## ATP synthase subunit, putative (Tb927.1.3820) in Trypanosoma brucei

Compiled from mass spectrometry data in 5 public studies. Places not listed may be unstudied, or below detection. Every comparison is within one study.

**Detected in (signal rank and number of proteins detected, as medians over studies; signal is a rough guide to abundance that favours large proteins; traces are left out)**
• bloodstream form  #1300 of 3900 (1 study)
• cultured cells  #2000 of 3600 (3 studies, 1500 to 2400)
• bloodstream-form parasites (Trypanosoma brucei brucei with Mus musculus)  #3200 of 5300 (1 study)